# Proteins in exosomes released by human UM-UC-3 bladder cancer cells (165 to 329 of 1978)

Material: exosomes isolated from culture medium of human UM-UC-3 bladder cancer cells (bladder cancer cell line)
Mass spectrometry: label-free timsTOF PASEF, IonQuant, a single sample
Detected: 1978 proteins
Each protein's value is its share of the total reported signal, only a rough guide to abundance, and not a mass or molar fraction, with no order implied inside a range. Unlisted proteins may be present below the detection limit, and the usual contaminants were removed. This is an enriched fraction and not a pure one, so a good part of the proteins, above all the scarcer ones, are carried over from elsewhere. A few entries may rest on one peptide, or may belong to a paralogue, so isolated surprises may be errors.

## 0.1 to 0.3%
gene	name	annotated in
AHCY	Adenosylhomocysteinase	cytoplasm and melanosome
ALCAM	CD166 antigen	cell membrane and cell projection
APOE	Apolipoprotein E	secreted and extracellular space
ARF4	ADP-ribosylation factor 4	Golgi and membrane
ARF5	ADP-ribosylation factor 5	Golgi and cytoplasm
CCT2	T-complex protein 1 subunit beta	cytoplasm
CCT8	T-complex protein 1 subunit theta	cytoplasm and cytoskeleton
CD151	CD151 antigen	cell membrane
CFL2	Cofilin-2	nucleus and cytoplasm
DEK	Protein DEK	nucleus
DYNC1H1	Cytoplasmic dynein 1 heavy chain 1	cytoplasm and cytoskeleton
EEF1G	Elongation factor 1-gamma	
F10	Coagulation factor X	secreted
HSPA9	Stress-70 protein, mitochondrial	mitochondrion and nucleus
HSPB1	Heat shock protein beta-1	cytoplasm and nucleus
LGALS1	Galectin-1	secreted and extracellular space
M6PR	Cation-dependent mannose-6-phosphate receptor	lysosome
MME	Neprilysin	cell membrane
MYOF	Myoferlin	cell membrane and nucleus
NME1	Nucleoside diphosphate kinase A	cytoplasm and nucleus
NME1-NME2		
OK/KNS-cl.6		
PABPC1	Polyadenylate-binding protein 1	cytoplasm and stress granule
PABPC4	Polyadenylate-binding protein 4	cytoplasm
PGAM1	Phosphoglycerate mutase 1	
PGAM4	Probable phosphoglycerate mutase 4	
RAB5B	Ras-related protein Rab-5B	cell membrane and early endosome membrane
RAB5C	Ras-related protein Rab-5C	cell membrane and early endosome membrane
RHOA	Transforming protein RhoA	cell membrane and cytoplasm
RPL4	Large ribosomal subunit protein uL4	cytoplasm
RPL5	Large ribosomal subunit protein uL18	cytoplasm and nucleus
RPS4X	Small ribosomal subunit protein eS4, X isoform	cytoplasm and nucleus
RPS6	Small ribosomal subunit protein eS6	cytoplasm and nucleus
RPS8	Small ribosomal subunit protein eS8	cytoplasm and membrane
RPS9	Small ribosomal subunit protein uS4	cytoplasm and nucleus
RTN4	Reticulon-4	endoplasmic reticulum and cell membrane
SYNCRIP	Heterogeneous nuclear ribonucleoprotein Q	cytoplasm and microsome
TGM2	Protein-glutamine gamma-glutamyltransferase 2	cytoplasm and cytosol
VDAC2	Non-selective voltage-gated ion channel VDAC2	mitochondrion and membrane
WNK1	Serine/threonine-protein kinase WNK1	cytoplasm and nucleus

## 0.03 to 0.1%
gene name	protein name	annotated in
AARS1	Alanine--tRNA ligase, cytoplasmic	cytoplasm and nucleus
ABR	Active breakpoint cluster region-related protein	cell projection and dendritic spine
ACTN4	Alpha-actinin-4	nucleus and cytoplasm
ADAM10	Disintegrin and metalloproteinase domain-containing protein 10	cell membrane and Golgi
AHNAK	Neuroblast differentiation-associated protein AHNAK	nucleus
ALDOC	Fructose-bisphosphate aldolase C	
ANP32B	Acidic leucine-rich nuclear phosphoprotein 32 family member B	nucleus and cytoplasm
ARF6	ADP-ribosylation factor 6	cytoplasm and cytosol
ATP1B1	Sodium/potassium-transporting ATPase subunit beta-1	cell membrane and apical cell membrane
C4BPA	C4b-binding protein alpha chain	secreted
CALR	Calreticulin	endoplasmic reticulum and cytoplasm
CAPN5	Calpain-5	
CAPZA1	F-actin-capping protein subunit alpha-1	cytoplasm and cytoskeleton
CCT3	T-complex protein 1 subunit gamma	cytoplasm
CCT4	T-complex protein 1 subunit delta	cytoplasm and melanosome
CCT6A	T-complex protein 1 subunit zeta	cytoplasm
CCT7	T-complex protein 1 subunit eta	cytoplasm
CHD4	Chromodomain-helicase-DNA-binding protein 4	nucleus and cytoplasm
CLIC4	Chloride intracellular channel protein 4	cytoplasm and cytoskeleton
CLTA	Clathrin light chain A	cytoplasmic vesicle membrane and membrane
CP	Ceruloplasmin	secreted
DNAJA1	DnaJ homolog subfamily A member 1	membrane and cytoplasm
DSTN	Destrin	
ECM1	Extracellular matrix protein 1	secreted and extracellular space
EGFR	Epidermal growth factor receptor	cell membrane and endoplasmic reticulum
EHD3	EH domain-containing protein 3	recycling endosome membrane and cell membrane
EIF4A3	Eukaryotic initiation factor 4A-III	nucleus and cytoplasm
ENG	Endoglin	cell membrane
EPB41L2	Band 4.1-like protein 2	cytoplasm and cytoskeleton
ERC1	ELKS/Rab6-interacting/CAST family member 1	cytoplasm and cytoskeleton
ETFA	Electron transfer flavoprotein subunit alpha, mitochondrial	mitochondrion
FABP1	Fatty acid-binding protein, liver	cytoplasm
FASN	Fatty acid synthase	cytoplasm and melanosome
FDPS	Farnesyl pyrophosphate synthase	cytoplasm
FERMT3	Fermitin family homolog 3	cell projection and podosome
FLNC	Filamin-C	cytoplasm and membrane
G6PD	Glucose-6-phosphate 1-dehydrogenase	cytoplasm and cytosol
GDI2	Rab GDP dissociation inhibitor beta	cytoplasm and membrane
GNA11	Guanine nucleotide-binding protein subunit alpha-11	cell membrane and cytoplasm
GNA13	Guanine nucleotide-binding protein subunit alpha-13	cell membrane and melanosome
GOLGA7	Golgin subfamily A member 7	Golgi
GPI	Glucose-6-phosphate isomerase	cytoplasm and secreted
GPX3	Glutathione peroxidase 3	secreted
GSTP1	Glutathione S-transferase P	cytoplasm and mitochondrion
H1-4	Histone H1.4	nucleus and chromosome
HIP1	Huntingtin-interacting protein 1	cytoplasm and nucleus
HLA-B	HLA class I histocompatibility antigen, B alpha chain	cell membrane and endoplasmic reticulum
HLA-C	HLA class I histocompatibility antigen, C alpha chain	cell membrane and endoplasmic reticulum
HMGB2	High mobility group protein B2	nucleus and chromosome
HNRNPA2B1	Heterogeneous nuclear ribonucleoproteins A2/B1	nucleus and nucleoplasm
HNRNPH1	Heterogeneous nuclear ribonucleoprotein H	nucleus and nucleoplasm
HNRNPM	Heterogeneous nuclear ribonucleoprotein M	nucleus and nucleolus
HNRNPU	Heterogeneous nuclear ribonucleoprotein U	nucleus and chromosome
HSPD1	60 kDa heat shock protein, mitochondrial	mitochondrion
ILK	Scaffold protein ILK	cell junction and focal adhesion
ITGA2	Integrin alpha-2	membrane
ITGA2B	Integrin alpha-IIb	membrane
ITGAV	Integrin alpha-V	cell membrane and cell junction
KRAS	GTPase KRas	cell membrane and endomembrane system
LAMP1	Lysosome-associated membrane glycoprotein 1	lysosome and endosome membrane
MPZL1	Myelin protein zero-like protein 1	membrane
MTHFD1	C-1-tetrahydrofolate synthase, cytoplasmic	cytoplasm
NACA		
NAP1L1	Nucleosome assembly protein 1-like 1	nucleus and melanosome
NAP1L4	Nucleosome assembly protein 1-like 4	nucleus and cytoplasm
NDRG1	Protein NDRG1	cytoplasm and cytosol
NIBAN1	Protein Niban 1	cytoplasm and membrane
NONO	Non-POU domain-containing octamer-binding protein	nucleus and nucleolus
NRAS	GTPase NRas	cell membrane and Golgi
PDCD6IP	Programmed cell death 6-interacting protein	cytoplasm and cytosol
PDIA3	Protein disulfide-isomerase A3	endoplasmic reticulum and melanosome
PFDN4	Prefoldin subunit 4	nucleus and cytoplasm
PFKL	ATP-dependent 6-phosphofructokinase, liver type	cytoplasm
PGAM2	Phosphoglycerate mutase 2	
PGK1	Phosphoglycerate kinase 1	cytoplasm and cytosol
PHB2	Prohibitin-2	mitochondrion and cytoplasm
PPARD	Peroxisome proliferator-activated receptor delta	nucleus
PRDX6	Peroxiredoxin-6	cytoplasm and lysosome
PRNP		
PSMA5	Proteasome subunit alpha type-5	cytoplasm and nucleus
PSMC1	26S proteasome regulatory subunit 4	cytoplasm and nucleus
PSMC2	26S proteasome regulatory subunit 7	cytoplasm
RAB2A	Ras-related protein Rab-2A	endoplasmic reticulum and melanosome
RAB5A	Ras-related protein Rab-5A	cell membrane and early endosome membrane
RAC2	Ras-related C3 botulinum toxin substrate 2	cytoplasm
RACK1	Small ribosomal subunit protein RACK1	cell membrane and cytoplasm
RALA	Ras-related protein Ral-A	cell membrane and cleavage furrow
RALB	Ras-related protein Ral-B	cell membrane and midbody
RAP2B	Ras-related protein Rap-2b	recycling endosome membrane
RHOG	Rho-related GTP-binding protein RhoG	cell membrane
RPL10	Large ribosomal subunit protein uL16	cytoplasm
RPL11	Large ribosomal subunit protein uL5	nucleus and nucleolus
RPL18	Large ribosomal subunit protein eL18	cytoplasm and cytosol
RPL7A	Large ribosomal subunit protein eL8	cytoplasm
RPLP0	Large ribosomal subunit protein uL10	nucleus and cytoplasm
RPLP2	Large ribosomal subunit protein P2	
RPN1	Dolichyl-diphosphooligosaccharide--protein glycosyltransferase subunit 1	endoplasmic reticulum and melanosome
RPN2	Dolichyl-diphosphooligosaccharide--protein glycosyltransferase subunit 2	endoplasmic reticulum
RPS18	Small ribosomal subunit protein uS13	cytoplasm
RPS25	Small ribosomal subunit protein eS25	cytoplasm
RPS3	Small ribosomal subunit protein uS3	cytoplasm and nucleus
RPS3A	Small ribosomal subunit protein eS1	cytoplasm and nucleus
RPSA	Small ribosomal subunit protein uS2	cell membrane and cytoplasm
RRAS	Ras-related protein R-Ras	cell membrane
RRAS2	Ras-related protein R-Ras2	cell membrane and Golgi
S100A9	Protein S100-A9	secreted and cytoplasm
SLC25A3	Solute carrier family 25 member 3	mitochondrion
SLC29A1	Equilibrative nucleoside transporter 1	basolateral cell membrane and apical cell membrane
SLC7A5	Large neutral amino acids transporter small subunit 1	apical cell membrane and cell membrane
SRSF2	Serine/arginine-rich splicing factor 2	nucleus and nucleoplasm
SRSF3	Serine/arginine-rich splicing factor 3	nucleus and cytoplasm
SRSF7	Serine/arginine-rich splicing factor 7	nucleus and cytoplasm
SYPL1	Synaptophysin-like protein 1	cytoplasmic vesicle membrane and melanosome
TCP1	T-complex protein 1 subunit alpha	cytoplasm and cytosol
TMED10	Transmembrane emp24 domain-containing protein 10	endoplasmic reticulum and Golgi
TUBAL3	Tubulin alpha chain-like 3	cytoplasm and cytoskeleton
TXN	Thioredoxin	nucleus and cytoplasm
TXNRD1	Thioredoxin reductase 1, cytoplasmic	cytoplasm and nucleus
VAMP3	Vesicle-associated membrane protein 3	early endosome membrane and recycling endosome membrane
VAT1	Synaptic vesicle membrane protein VAT-1 homolog	cytoplasm and mitochondrion
VCL	Vinculin	cell membrane and cell junction
VCP	Transitional endoplasmic reticulum ATPase	cytoplasm and cytosol
XRCC6	X-ray repair cross-complementing protein 6	nucleus and chromosome
XRN2	5'-3' exoribonuclease 2	nucleus and nucleolus
ZGRF1	5'-3' DNA helicase ZGRF1	nucleus